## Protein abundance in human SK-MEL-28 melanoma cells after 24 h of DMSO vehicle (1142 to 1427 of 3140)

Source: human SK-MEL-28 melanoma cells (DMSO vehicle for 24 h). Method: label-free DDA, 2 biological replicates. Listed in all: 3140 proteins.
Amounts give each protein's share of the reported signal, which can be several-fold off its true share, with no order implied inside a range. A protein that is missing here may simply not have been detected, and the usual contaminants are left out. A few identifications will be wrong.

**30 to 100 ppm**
  AAAS
  AASS
  ABCD1
  ABCD3
  ABHD10
  ABHD12
  ACOT9
  ACP1
  ACSL1
  ACTR1A
  ADH5
  ADSL
  AHCYL1
  ALDH6A1
  ALDH9A1
  ANP32A
  AP1B1
  AP3D1
  ARFGEF2
  ATP13A1
  ATP2B4
  ATP6AP1
  AUP1
  B4GALT7
  BCL2L13
  BCS1L
  BUB3
  BYSL
  CALM1
  CAPN2
  CAPZA2
  CARS2
  CDC5L
  CDC73
  CDK1
  CDK5RAP3
  CDV3
  CHERP
  CHMP2A
  CHP1
  CLPP
  CLPX
  CMPK1
  CNOT1
  COPS8
  COPZ1
  COX6C
  CPSF1
  CPSF6
  CPSF7
  CRTAP
  CRYZ
  CSNK2B
  CSRP1
  CTBP2
  CTPS1
  CUL1
  CYB5B
  CYFIP1
  DAZAP1
  DCAF13
  DDX24
  DDX6
  DFFA
  DHRS7
  DNAJA1
  DNAJA3
  DNAJC10
  DNAJC19
  DSTN
  DYNC1I2
  EDF1
  EHD4
  EIF1AX
  EIF2AK2
  EIF3K
  EIF3M
  ENDOD1
  ENTPD6
  EPHX1
  ERGIC1
  ERGIC3
  EWSR1
  FAHD1
  FAHD2A
  FAM120A
  FAM210A
  FAM98A
  FIS1
  FKBP11
  FKBP2
  FKBP3
  FKBP8
  FLII
  FUBP3
  FUCA1
  FYTTD1
  GATAD2A
  GET3
  GGCX
  GNAS
  GNB1
  GOLIM4
  GSPT1
  GTF2I
  GYG1
  HDHD5
  HIBCH
  HLA-B
  HMGCL
  ILKAP
  IMP3
  IPO4
  IPO5
  ITPR3
  IVD
  KCNAB2
  KIF5B
  KPNA4
  LSM6
  LTA4H
  LYAR
  MAGOHB
  MAIP1
  MAP2K2
  MARCKSL1
  MAT2B
  MAVS
  MBNL1
  MCCC1
  MGST1
  MPDU1
  MRPL11
  MRPL15
  MRPL16
  MRPL17
  MRPL23
  MRPL3
  MRPL38
  MRPL39
  MRPL45
  MRPL46
  MRPS34
  MSH2
  MSH6
  MTX1
  MYG1
  MYO5A
  NAGK
  NAP1L1
  NAPA
  NCBP1
  NDUFA10
  NDUFA12
  NDUFA13
  NDUFA2
  NDUFA4
  NDUFA8
  NDUFAF3
  NDUFAF4
  NDUFB4
  NDUFS5
  NDUFS7
  NDUFV2
  NFS1
  NOL10
  NOL6
  NPC1
  NSUN2
  NUCKS1
  NUP214
  P3H1
  PAFAH1B3
  PCK2
  PELP1
  PFDN2
  PFN2
  PGP
  PGRMC2
  PHF5A
  PIGT
  PITRM1
  PLD3
  PLP2
  PLSCR1
  PML
  PNN
  PPP1CA
  PPP2CA
  PRKAR2A
  PRMT5
  PRPF31
  PRPF4
  PRPF40A
  PRRC2A
  PSIP1
  PSMB3
  PTTG1IP
  PUM3
  PYCR1
  PYCR2
  QPCTL
  RAB21
  RAB5B
  RALB
  RBM8A
  RDH11
  RETSAT
  RFC4
  RHOG
  RNPS1
  RPS6KA3
  RRP1
  RRP9
  RTN3
  SAR1A
  SARS2
  SART1
  SART3
  SCAMP3
  SCRN1
  SDF2L1
  SDF4
  SEC11A
  SEC23B
  SF3B4
  SH3KBP1
  SKP1
  SLC1A4
  SLC25A1
  SLC25A12
  SLC25A4
  SLC27A1
  SLC7A5
  SMARCB1
  SMC3
  SMC4
  SNRNP40
  SNX1
  SON
  SORD
  SP140L
  SPATS2L
  SPR
  SPRYD4
  SRP72
  SRRM1
  SRSF10
  SSR3
  STIM1
  SUPT5H
  SYPL1
  TBCB
  TCEA1
  TES
  TFG
  THOP1
  TIMMDC1
  TMED4
  TMEM109
  TMEM14C
  TOMM22
  TPD52
  TPP2
  TRMT10C
  TRMT112
  TSFM
  TSPAN3
  TSR1
  TXNDC17
  UBE2D3
  UBE2N
  UBQLN1
  UBXN4
  UFL1
  UMPS
  USP14
  USP5
  VCL
  WBP11
  WDR36
  WDR43
  YARS2
  ZMPSTE24
  ZRANB2
  ZYX